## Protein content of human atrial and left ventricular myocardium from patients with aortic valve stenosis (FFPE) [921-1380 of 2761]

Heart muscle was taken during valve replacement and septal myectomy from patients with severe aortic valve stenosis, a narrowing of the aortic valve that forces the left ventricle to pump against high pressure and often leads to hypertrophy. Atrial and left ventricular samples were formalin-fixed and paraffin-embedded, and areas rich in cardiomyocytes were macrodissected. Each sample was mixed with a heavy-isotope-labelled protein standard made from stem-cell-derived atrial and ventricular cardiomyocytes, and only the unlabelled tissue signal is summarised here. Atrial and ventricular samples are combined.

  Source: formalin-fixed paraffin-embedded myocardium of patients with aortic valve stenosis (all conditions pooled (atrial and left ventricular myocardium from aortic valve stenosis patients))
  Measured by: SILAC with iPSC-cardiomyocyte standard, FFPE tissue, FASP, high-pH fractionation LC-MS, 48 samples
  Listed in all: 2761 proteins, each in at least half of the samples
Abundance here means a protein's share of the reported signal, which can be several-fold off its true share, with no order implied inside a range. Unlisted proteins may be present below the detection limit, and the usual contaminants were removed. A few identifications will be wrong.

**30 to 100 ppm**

| gene name | protein name |
| --- | --- |
| A2M | Alpha-2-macroglobulin |
| AAMDC | Mth938 domain-containing protein |
| ABAT | 4-aminobutyrate aminotransferase, mitochondrial |
| ABCB10 | ATP-binding cassette sub-family B member 10, mitochondrial |
| ABCB7 | Iron-sulfur clusters transporter ABCB7, mitochondrial |
| ABCF1 | ATP-binding cassette sub-family F member 1 |
| ACADSB | Short/branched chain specific acyl-CoA dehydrogenase, mitochondrial |
| ACO1 | Cytoplasmic aconitate hydratase |
| ACP1 | Low molecular weight phosphotyrosine protein phosphatase |
| ACTN4 | Alpha-actinin-4 |
| ADPRS | ADP-ribosylhydrolase ARH3 |
| ADSL | Adenylosuccinate lyase |
| ADSS1 | Adenylosuccinate synthetase isozyme 1 |
| AGK | Acylglycerol kinase, mitochondrial |
| AHNAK2 | Protein AHNAK2 |
| AHSA1 | Activator of 90 kDa heat shock protein ATPase homolog 1 |
| AHSG | Alpha-2-HS-glycoprotein |
| AKR7A2 | Aflatoxin B1 aldehyde reductase member 2 |
| ALAD | Delta-aminolevulinic acid dehydratase |
| ALDH1A1 | Aldehyde dehydrogenase 1A1 |
| ALDH5A1 | Succinate-semialdehyde dehydrogenase, mitochondrial |
| ALYREF | THO complex subunit 4 |
| AP2A2 | AP-2 complex subunit alpha-2 |
| AP2B1 | AP-2 complex subunit beta |
| AP2S1 | AP-2 complex subunit sigma |
| APEX1 | DNA repair nuclease/redox regulator APEX1 |
| API5 | Apoptosis inhibitor 5 |
| APOO | MICOS complex subunit MIC26 |
| APPL1 | DCC-interacting protein 13-alpha |
| ARF4 | ADP-ribosylation factor 4 |
| ARF5 | ADP-ribosylation factor 5 |
| ARL8A | ADP-ribosylation factor-like protein 8A |
| ARPC1A | Actin-related protein 2/3 complex subunit 1A |
| ASPH | Aspartyl/asparaginyl beta-hydroxylase |
| ATPAF2 | ATP synthase mitochondrial F1 complex assembly factor 2 |
| ATXN10 | Ataxin-10 |
| AUH | Methylglutaconyl-CoA hydratase, mitochondrial |
| B4E106 | Monocarboxylate transporter 1 |
| B7Z4U9 | Calpastatin |
| BAG3 | BAG family molecular chaperone regulator 3 |
| BCAT2 | Branched-chain-amino-acid aminotransferase, mitochondrial |
| BCL2L13 | Bcl-2-like protein 13 |
| BCLAF1 | Bcl-2-associated transcription factor 1 |
| BCS1L | Mitochondrial chaperone BCS1 |
| BDH2 | Dehydrogenase/reductase SDR family member 6 |
| BLVRA | Biliverdin reductase A |
| BPNT1 | 3'(2'),5'-bisphosphate nucleotidase 1 |
| BTF3L4 | Transcription factor BTF3 homolog 4 |
| C4A | Complement C4-A |
| CALD1 | Caldesmon |
| CAND2 | Cullin-associated NEDD8-dissociated protein 2 |
| CBR1 | Carbonyl reductase [NADPH] 1 |
| CBR4 | 3-oxoacyl-[acyl-carrier-protein] reductase |
| CBX3 | Chromobox protein homolog 3 |
| CCAR1 | Cell division cycle and apoptosis regulator protein 1 |
| CDC37 | Hsp90 co-chaperone Cdc37 |
| CDC42 | Cell division control protein 42 homolog |
| CDH13 | Cadherin-13 |
| CHP1 | Calcineurin B homologous protein 1 |
| CIRBP | Cold-inducible RNA-binding protein |
| CISD2 | CDGSH iron-sulfur domain-containing protein 2 |
| CLPB | Mitochondrial disaggregase |
| CMAS | N-acylneuraminate cytidylyltransferase |
| CMC1 | COX assembly mitochondrial protein homolog |
| CNP | 2',3'-cyclic-nucleotide 3'-phosphodiesterase |
| CNPY2 | Protein canopy homolog 2 |
| COA3 | Cytochrome c oxidase assembly factor 3 homolog, mitochondrial |
| COL12A1 | Collagen alpha-1(XII) chain |
| COPG1 | Coatomer subunit gamma-1 |
| COPG2 | Coatomer subunit gamma-2 |
| COPS3 | COP9 signalosome complex subunit 3 |
| COPS4 | COP9 signalosome complex subunit 4 |
| COPS7A | COP9 signalosome complex subunit 7a |
| COQ8A | Atypical kinase COQ8A, mitochondrial |
| COX3 | Cytochrome c oxidase subunit 3 |
| COX7A1 | Cytochrome c oxidase subunit 7A1, mitochondrial |
| COX7C | Cytochrome c oxidase subunit 7C, mitochondrial |
| CPPED1 | Serine/threonine-protein phosphatase CPPED1 |
| CPS1 | Carbamoyl-phosphate synthase [ammonia], mitochondrial |
| CPT1B | Carnitine O-palmitoyltransferase 1, muscle isoform |
| CRABP2 | Cellular retinoic acid-binding protein 2 |
| CROCC | Rootletin |
| CTNND1 | Catenin delta-1 |
| CTTN | Src substrate cortactin |
| CUTA | Protein CutA |
| CXADR | Coxsackievirus and adenovirus receptor |
| CYB5A | Cytochrome b5 |
| CYB5B | Cytochrome b5 type B |
| CYFIP2 | Cytoplasmic FMR1-interacting protein 2 |
| DAD1 | Dolichyl-diphosphooligosaccharide--protein glycosyltransferase subunit DAD1 |
| DAP3 | Small ribosomal subunit protein mS29 |
| DARS2 | Aspartate--tRNA ligase, mitochondrial |
| DBT | Lipoamide acyltransferase component of branched-chain alpha-keto acid dehydrogenase complex, mitochondrial |
| DCN | Decorin |
| DDAH1 | N(G),N(G)-dimethylarginine dimethylaminohydrolase 1 |
| DDOST | Dolichyl-diphosphooligosaccharide--protein glycosyltransferase 48 kDa subunit |
| DDT/DDTL | D-dopachrome decarboxylase |
| DDX23 | Probable ATP-dependent RNA helicase DDX23 |
| DDX3X | ATP-dependent RNA helicase DDX3X |
| DDX46 | Probable ATP-dependent RNA helicase DDX46 |
| DEK | Protein DEK |
| DGLUCY | D-glutamate cyclase, mitochondrial |
| DHRS4 | Dehydrogenase/reductase SDR family member 4 |
| DKFZp451N061 | Uncharacterized protein DKFZp451N061 |
| DNAJA2 | DnaJ homolog subfamily A member 2 |
| DNAJB6 | DnaJ heat shock protein family (Hsp40) member B6 |
| DNAJC11 | DnaJ homolog subfamily C member 11 |
| DNAJC8 | DnaJ homolog subfamily C member 8 |
| DNM1L | Dynamin-1-like protein |
| DNPEP | Aspartyl aminopeptidase |
| DRG1 | Developmentally-regulated GTP-binding protein 1 |
| DUSP3 | Dual specificity protein phosphatase 3 |
| DYNC1I2 | Cytoplasmic dynein 1 intermediate chain 2 |
| DYNC1LI1 | Cytoplasmic dynein 1 light intermediate chain 1 |
| ECHDC3 | Enoyl-CoA hydratase domain-containing protein 3, mitochondrial |
| ECPAS | Proteasome adapter and scaffold protein ECM29 |
| EFEMP1 | EGF-containing fibulin-like extracellular matrix protein 1 |
| EHD2 | EH domain-containing protein 2 |
| EIF2S3/EIF2S3B | Eukaryotic translation initiation factor 2 subunit 3 |
| EIF3B | Eukaryotic translation initiation factor 3 subunit B |
| EIF3C/EIF3CL | Eukaryotic translation initiation factor 3 subunit C |
| EIF3E | Eukaryotic translation initiation factor 3 subunit E |
| EIF3H | Eukaryotic translation initiation factor 3 subunit H |
| EIF3L | Eukaryotic translation initiation factor 3 subunit L |
| EIF4A2 | Eukaryotic initiation factor 4A-II |
| EIF4G1 | Eukaryotic translation initiation factor 4 gamma 1 |
| ELOB | Elongin-B |
| EMD | Emerin |
| EML2 | Echinoderm microtubule-associated protein-like 2 |
| EPM2AIP1 | EPM2A-interacting protein 1 |
| ERP29 | Endoplasmic reticulum resident protein 29 |
| ERP44 | Endoplasmic reticulum resident protein 44 |
| ETHE1 | Persulfide dioxygenase ETHE1, mitochondrial |
| EWSR1 | RNA-binding protein EWS |
| FABP4 | Fatty acid-binding protein, adipocyte |
| FABP5 | Fatty acid-binding protein 5 |
| FAHD1 | Oxaloacetate tautomerase FAHD1, mitochondrial |
| FAM98B | Protein FAM98B |
| FBL | rRNA 2'-O-methyltransferase fibrillarin |
| FDPS | Farnesyl pyrophosphate synthase |
| FERMT2 | FERM domain containing kindlin 2 |
| FKBP3 | Peptidyl-prolyl cis-trans isomerase FKBP3 |
| FKBP4 | Peptidyl-prolyl cis-trans isomerase FKBP4 |
| FTH1 | Ferritin heavy chain |
| FUS | RNA-binding protein FUS |
| GAA | Lysosomal alpha-glucosidase |
| GALK1 | Galactokinase |
| GALM | Galactose mutarotase |
| GARS1 | Glycine--tRNA ligase |
| GCAT | 2-amino-3-ketobutyrate coenzyme A ligase, mitochondrial |
| GCDH | Glutaryl-CoA dehydrogenase, mitochondrial |
| GET3 | ATPase GET3 |
| GFM1 | Elongation factor G, mitochondrial |
| GGCT | Gamma-glutamylcyclotransferase |
| GHITM | Growth hormone-inducible transmembrane protein |
| GLB1 | Beta-galactosidase |
| GLG1 | Golgi apparatus protein 1 |
| GLO1 | Lactoylglutathione lyase |
| GLOD4 | Glyoxalase domain-containing protein 4 |
| GLRX3 | Glutaredoxin-3 |
| GMPS | GMP synthase [glutamine-hydrolyzing] |
| GNA11 | Guanine nucleotide-binding protein subunit alpha-11 |
| GNAO1 | Guanine nucleotide-binding protein G(o) subunit alpha |
| GNB1 | Guanine nucleotide-binding protein G(I)/G(S)/G(T) subunit beta-1 |
| GNG12 | Guanine nucleotide-binding protein G(I)/G(S)/G(O) subunit gamma-12 |
| GNPDA1 | Glucosamine-6-phosphate deaminase 1 |
| GPD2 | Glycerol-3-phosphate dehydrogenase, mitochondrial |
| GSTM2 | Glutathione S-transferase Mu 2 |
| H1-3 | Histone H1.3 |
| HACD3 | Very-long-chain (3R)-3-hydroxyacyl-CoA dehydratase 3 |
| HARS1 | Histidine--tRNA ligase, cytoplasmic |
| HDGFL3 | Hepatoma-derived growth factor-related protein 3 |
| HDLBP | Vigilin |
| HEBP2 | Heme-binding protein 2 |
| HEL-176 | Epididymis luminal protein 176 |
| HHATL | Protein-cysteine N-palmitoyltransferase HHAT-like protein |
| HINT1 | Adenosine 5'-monophosphoramidase HINT1 |
| HINT2 | Adenosine 5'-monophosphoramidase HINT2 |
| HLA-A | HLA class I histocompatibility antigen, A alpha chain |
| HMGB3 | High mobility group protein B3 |
| HMOX2 | Heme oxygenase 2 |
| HSDL1 | Inactive hydroxysteroid dehydrogenase-like protein 1 |
| HSPB8 | Heat shock protein beta-8 |
| HSPH1 | Heat shock protein 105 kDa |
| HTRA1 | Serine protease HTRA1 |
| HTRA2 | Serine protease HTRA2, mitochondrial |
| HUWE1 | E3 ubiquitin-protein ligase HUWE1 |
| IGF2BP3 | Insulin-like growth factor 2 mRNA-binding protein 3 |
| ILF2 | Interleukin enhancer-binding factor 2 |
| ILK | Scaffold protein ILK |
| ILVBL | 2-hydroxyacyl-CoA lyase 2 |
| ITGAV | Integrin alpha-V |
| ITIH1 | Inter-alpha-trypsin inhibitor heavy chain H1 |
| JPH2 | Junctophilin-2 |
| KANK2 | KN motif and ankyrin repeat domain-containing protein 2 |
| KGD4 | Alpha-ketoglutarate dehydrogenase component 4 |
| KHDRBS1 | KH domain-containing, RNA-binding, signal transduction-associated protein 1 |
| KPNA4 | Importin subunit alpha-3 |
| KRT19 | Keratin, type I cytoskeletal 19 |
| LAMP1 | Lysosome-associated membrane glycoprotein 1 |
| LANCL1 | Glutathione S-transferase LANCL1 |
| LAP3 | Cytosol aminopeptidase |
| LARS1 | Leucine--tRNA ligase, cytoplasmic |
| LBR | Delta(14)-sterol reductase LBR |
| LIN7C | Protein lin-7 homolog C |
| LMAN1 | Protein ERGIC-53 |
| LMAN2 | Vesicular integral-membrane protein VIP36 |
| LNPK | Endoplasmic reticulum junction formation protein lunapark |
| LPCAT3 | Lysophospholipid acyltransferase 5 |
| LSS | Lanosterol synthase |
| LTA4H | Leukotriene A-4 hydrolase |
| LYPLA2 | Acyl-protein thioesterase 2 |
| MACROD1 | ADP-ribose glycohydrolase MACROD1 |
| MAP1B | Microtubule-associated protein 1B |
| MAP2K2 | Dual specificity mitogen-activated protein kinase kinase 2 |
| MAP4K4 | Mitogen-activated protein kinase kinase kinase kinase 4 |
| MAPK3 | Mitogen-activated protein kinase 3 |
| MAPRE1 | Microtubule-associated protein RP/EB family member 1 |
| MARS1 | Methionine--tRNA ligase, cytoplasmic |
| MCM6 | DNA replication licensing factor MCM6 |
| MECP2 | Methyl-CpG-binding protein 2 |
| MECR | Enoyl-[acyl-carrier-protein] reductase, mitochondrial |
| MFAP2 | Microfibrillar-associated protein 2 |
| MICOS10 | MICOS complex subunit MIC10 |
| MIF | Macrophage migration inhibitory factor |
| MLEC | Malectin |
| MLIP | Muscular LMNA-interacting protein |
| MLLT4 | Afadin |
| MLYCD | Malonyl-CoA decarboxylase, mitochondrial |
| MMP15 | Matrix metalloproteinase-15 |
| MMUT | Methylmalonyl-CoA mutase, mitochondrial |
| MOGS | Mannosyl-oligosaccharide glucosidase |
| MPST | 3-mercaptopyruvate sulfurtransferase |
| MRPL22 | Large ribosomal subunit protein uL22m |
| MRPL39 | Large ribosomal subunit protein mL39 |
| MRPL43 | Large ribosomal subunit protein mL43 |
| MRPL44 | Large ribosomal subunit protein mL44 |
| MRPL46 | Large ribosomal subunit protein mL46 |
| MRPL49 | Large ribosomal subunit protein mL49 |
| MRPS25 | Small ribosomal subunit protein mS25 |
| MRPS26 | Small ribosomal subunit protein mS26 |
| MTPN | Myotrophin |
| MTUS2 | Microtubule-associated tumor suppressor candidate 2 |
| MTX1 | Metaxin-1 |
| MYH11 | Myosin-11 |
| MYL9 | Myosin regulatory light polypeptide 9 |
| MYO18B | Unconventional myosin-XVIIIb |
| MYZAP | Myocardial zonula adherens protein |
| NADK2 | NAD kinase 2, mitochondrial |
| NAE1 | NEDD8-activating enzyme E1 regulatory subunit |
| NAMPT | Nicotinamide phosphoribosyltransferase |
| NAPA | Alpha-soluble NSF attachment protein |
| NARS1 | Asparagine--tRNA ligase, cytoplasmic |
| NASP | Nuclear autoantigenic sperm protein |
| ND4 | NADH-ubiquinone oxidoreductase chain 4 |
| NDUFAB1 | Acyl carrier protein, mitochondrial |
| NDUFB4 | NADH dehydrogenase [ubiquinone] 1 beta subcomplex subunit 4 |
| NDUFB8 | NADH dehydrogenase [ubiquinone] 1 beta subcomplex subunit 8, mitochondrial |
| NDUFS5 | NADH dehydrogenase [ubiquinone] iron-sulfur protein 5 |
| NDUFS6 | NADH dehydrogenase [ubiquinone] iron-sulfur protein 6, mitochondrial |
| NDUFS7 | NADH dehydrogenase [ubiquinone] iron-sulfur protein 7, mitochondrial |
| NDUFS8 | NADH dehydrogenase [ubiquinone] iron-sulfur protein 8, mitochondrial |
| NHLRC2 | NHL repeat-containing protein 2 |
| NIPSNAP1 | Protein NipSnap homolog 1 |
| NIPSNAP3B | Protein NipSnap homolog 3B |
| NIT2 | Omega-amidase NIT2 |
| NOP56 | Nucleolar protein 56 |
| NPTN | Neuroplastin |
| NRBP1 | Nuclear receptor-binding protein |
| NUCB1 | Nucleobindin-1 |
| NUCKS1 | Nuclear ubiquitous casein and cyclin-dependent kinase substrate 1 |
| NUDT21 | Cleavage and polyadenylation specificity factor subunit 5 |
| NXF1 | Nuclear RNA export factor 1 |
| OCIAD1 | OCIA domain-containing protein 1 |
| OTUB1 | Ubiquitin thioesterase OTUB1 |
| P4HA1 | Prolyl 4-hydroxylase subunit alpha-1 |
| PABPC4 | Polyadenylate-binding protein 4 |
| PABPN1 | Polyadenylate-binding protein 2 |
| PACSIN2 | Protein kinase C and casein kinase substrate in neurons protein 2 |
| PACSIN3 | Protein kinase C and casein kinase substrate in neurons protein 3 |
| PAFAH1B1 | Platelet-activating factor acetylhydrolase IB subunit beta |
| PALM | Paralemmin-1 |
| PANK4 | 4'-phosphopantetheine phosphatase |
| PCBP2 | Poly(rC)-binding protein 2 |
| PDAP1 | 28 kDa heat- and acid-stable phosphoprotein |
| PDCD5 | Programmed cell death protein 5 |
| PEA15 | Astrocytic phosphoprotein PEA-15 |
| PGLS | 6-phosphogluconolactonase |
| PGP | Glycerol-3-phosphate phosphatase |
| PGRMC1 | Membrane-associated progesterone receptor component 1 |
| PGRMC2 | Membrane-associated progesterone receptor component 2 |
| PHKB | Phosphorylase b kinase regulatory subunit beta |
| PLIN2 | Perilipin-2 |
| PLN | Phospholamban |
| PLOD1 | Procollagen-lysine,2-oxoglutarate 5-dioxygenase 1 |
| PLPBP | Pyridoxal phosphate homeostasis protein |
| PMPCA | Mitochondrial-processing peptidase subunit alpha |
| POPDC1 | Popeye domain-containing protein 1 |
| PPIF | Peptidyl-prolyl cis-trans isomerase F, mitochondrial |
| PPP1R12C | Protein phosphatase 1 regulatory subunit 12C |
| PRKAR2B | cAMP-dependent protein kinase type II-beta regulatory subunit |
| PRMT1 | Protein arginine N-methyltransferase 1 |
| PRPF40A | Pre-mRNA-processing factor 40 homolog A |
| PRPF6 | Pre-mRNA-processing factor 6 |
| PRXL2A | Peroxiredoxin-like 2A |
| PSAP | Prosaposin |
| PSMA2 | Proteasome subunit alpha type-2 |
| PSMB2 | Proteasome subunit beta type-2 |
| PSMB7 | Proteasome subunit beta type-7 |
| PSMC4 | 26S proteasome regulatory subunit 6B |
| PSMD14 | 26S proteasome non-ATPase regulatory subunit 14 |
| PSMD4 | 26S proteasome non-ATPase regulatory subunit 4 |
| PSMD5 | 26S proteasome non-ATPase regulatory subunit 5 |
| PSMD7 | 26S proteasome non-ATPase regulatory subunit 7 |
| PSMD8 | 26S proteasome non-ATPase regulatory subunit 8 |
| PSMD9 | 26S proteasome non-ATPase regulatory subunit 9 |
| PSPC1 | Paraspeckle component 1 |
| PTBP2 | Polypyrimidine tract-binding protein 2 |
| PTCD3 | Small ribosomal subunit protein mS39 |
| PTGES2 | Prostaglandin E synthase 2 |
| PTGR1 | Prostaglandin reductase 1 |
| PTMA | Prothymosin alpha |
| PUF60 | Poly(U)-binding-splicing factor PUF60 |
| QARS1 | Glutamine--tRNA ligase |
| QPRT | Nicotinate-nucleotide pyrophosphorylase [carboxylating] |
| RAB10 | Ras-related protein Rab-10 |
| RAB14 | Ras-related protein Rab-14 |
| RAB18 | Ras-related protein Rab-18 |
| RAB1B | Ras-related protein Rab-1B |
| RAB24 | Ras-related protein Rab-24 |
| RAB5B | Ras-related protein Rab-5B |
| RAB5C | Ras-related protein Rab-5C |
| RAD50 | DNA repair protein RAD50 |
| RANBP1 | Ran-specific GTPase-activating protein |
| RAP1GDS1 | Rap1 GTPase-GDP dissociation stimulator 1 |
| RBM14 | RNA-binding protein 14 |
| RBM39 | RNA-binding protein 39 |
| RBP1 | Retinol-binding protein 1 |
| RCN1 | Reticulocalbin-1 |
| RDH13 | Retinol dehydrogenase 13 |
| RDX | Radixin |
| RIDA | 2-iminobutanoate/2-iminopropanoate deaminase |
| RMDN1 | Regulator of microtubule dynamics protein 1 |
| RNPEP | Aminopeptidase B |
| RPA1 | Replication protein A 70 kDa DNA-binding subunit |
| RPL10 | Ribosomal protein L10 |
| RPL19 | Large ribosomal subunit protein eL19 |
| RPL21 | Large ribosomal subunit protein eL21 |
| RPL24 | Large ribosomal subunit protein eL24 |
| RPL27 | Large ribosomal subunit protein eL27 |
| RPL29 | Large ribosomal subunit protein eL29 |
| RPL30 | Large ribosomal subunit protein eL30 |
| RPL31 | Large ribosomal subunit protein eL31 |
| RPL32 | Large ribosomal subunit protein eL32 |
| RPL36AL | Ribosomal protein eL42-like |
| RPL9 | Large ribosomal subunit protein uL6 |
| RPS13 | Small ribosomal subunit protein uS15 |
| RPS17 | Small ribosomal subunit protein eS17 |
| RPS19 | Small ribosomal subunit protein eS19 |
| RPS24 | Small ribosomal subunit protein eS24 |
| RTRAF | RNA transcription, translation and transport factor protein |
| S100A11 | Protein S100-A11 |
| S100A13 | Protein S100-A13 |
| SAFB | Scaffold attachment factor B1 |
| SARNP | SAP domain-containing ribonucleoprotein |
| SARS2 | Serine--tRNA ligase, mitochondrial |
| SART3 | Spliceosome associated factor 3, U4/U6 recycling protein |
| SCAMP2 | Secretory carrier-associated membrane protein 2 |
| SCCPDH | Saccharopine dehydrogenase-like oxidoreductase |
| SCP2 | Sterol carrier protein 2 |
| SEC31A | Protein transport protein Sec31A |
| SEPTIN6 | Septin-6 |
| SERPINA1 | Alpha-1-antitrypsin |
| SERPINA3 | Alpha-1-antichymotrypsin |
| SERPINB9 | Serpin B9 |
| SF3A1 | Splicing factor 3A subunit 1 |
| SGCA | Alpha-sarcoglycan |
| SGCD | Delta-sarcoglycan |
| SH3BGR | SH3 domain-binding glutamic acid-rich protein |
| SH3BGRL | Adapter SH3BGRL |
| SH3GLB1 | Endophilin-B1 |
| SLC27A6 | Long-chain fatty acid transport protein 6 |
| SLK | STE20-like serine/threonine-protein kinase |
| SLTM | SAFB-like transcription modulator |
| SMAP | Small acidic protein |
| SMARCA4 | SWI/SNF-related matrix-associated actin-dependent regulator of chromatin subfamily A member 4 |
| SMC3 | Structural maintenance of chromosomes protein 3 |
| SMS | Spermine synthase |
| SNRNP200 | U5 small nuclear ribonucleoprotein 200 kDa helicase |
| SNRNP70 | U1 small nuclear ribonucleoprotein 70 kDa |
| SNRPD3 | Small nuclear ribonucleoprotein Sm D3 |
| SNRPN/SNRPB | Small nuclear ribonucleoprotein-associated protein N |
| SNU13 | NHP2-like protein 1 |
| SNX3 | Sorting nexin-3 |
| SPATA20 | Spermatogenesis-associated protein 20 |
| SPON1 | Spondin-1 |
| SPR | Sepiapterin reductase |
| SRI | Sorcin |
| SRP14 | Signal recognition particle 14 kDa protein |
| SRP9 | Signal recognition particle 9 kDa protein |
| SRPX | Sushi repeat-containing protein SRPX |
| SRSF7 | Serine/arginine-rich splicing factor 7 |
| SSR1 | Translocon-associated protein subunit alpha |
| SSR4 | Translocon-associated protein subunit delta |
| STAT3 | Signal transducer and activator of transcription 3 |
| STAU1 | Double-stranded RNA-binding protein Staufen homolog 1 |
| STOM | Stomatin |
| STRAP | Serine-threonine kinase receptor-associated protein |
| STRN | Striatin |
| STRN3 | Striatin-3 |
| SUB1 | Activated RNA polymerase II transcriptional coactivator p15 |
| SUGP2 | SURP and G-patch domain-containing protein 2 |
| SUGT1 | Protein SGT1 homolog |
| SYNJ2BP | Synaptojanin-2-binding protein |
| TARS1 | Threonine--tRNA ligase 1, cytoplasmic |
| TARS2 | Threonine--tRNA ligase, mitochondrial |
| TBL1XR1 | F-box-like/WD repeat-containing protein TBL1XR1 |
| TBRG4 | FAST kinase domain-containing protein 4 |
| TFAM | Transcription factor A, mitochondrial |
| THSD4 | Thrombospondin type-1 domain-containing protein 4 |
| TIMM10 | Mitochondrial import inner membrane translocase subunit Tim10 |
| TINAGL1 | Tubulointerstitial nephritis antigen-like |
| TMED9 | Transmembrane emp24 domain-containing protein 9 |
| TMEM245 | Transmembrane protein 245 |
| TMEM43 | Transmembrane protein 43 |
| TMSB10 | Thymosin beta-10 |
| TNC |  |
| TNS1 | TNS1 protein |
| TOMM40 | Mitochondrial import receptor subunit TOM40 homolog |
| TOMM70 | Mitochondrial import receptor subunit TOM70 |
| TOP1 | DNA topoisomerase 1 |
| TP53BP1 | TP53-binding protein 1 |
| TPD52L2 | Tumor protein D54 |
| TPM4 | Tropomyosin alpha-4 chain |
| TPP1 | Tripeptidyl-peptidase 1 |
| TPT1 | Translationally-controlled tumor protein |
| TRA2B | Transformer-2 protein homolog beta |
| TRIM55 | Tripartite motif-containing protein 55 |
| TSFM | Elongation factor Ts, mitochondrial |
| TSN | Translin |
| TUBGCP3 | Gamma-tubulin complex component 3 |
| TWF2 | Twinfilin-2 |
| TXLNB | Beta-taxilin |
| UACA | Uveal autoantigen with coiled-coil domains and ankyrin repeats |
| UBE2M | NEDD8-conjugating enzyme Ubc12 |
| UBE2V1 | Ubiquitin-conjugating enzyme E2 variant 1 |
| UBTF | Nucleolar transcription factor 1 |
| USP28 | Ubiquitin carboxyl-terminal hydrolase 28 |
| USP9X | Ubiquitin carboxyl-terminal hydrolase 9X |
| VARS1 | Valine--tRNA ligase |
| VCAM1 | Vascular cell adhesion protein 1 |
| VPS26A | Vacuolar protein sorting-associated protein 26A |
| VPS35 | Vacuolar protein sorting-associated protein 35 |
| VTA1 | Vacuolar protein sorting-associated protein VTA1 homolog |
| VTN | Vitronectin |
| WARS1 | Tryptophan--tRNA ligase, cytoplasmic |
| WFS1 | Wolframin |
| XPNPEP1 | Xaa-Pro aminopeptidase 1 |
| XPO7 | Exportin-7 |
| ZNF207 | BUB3-interacting and GLEBS motif-containing protein ZNF207 |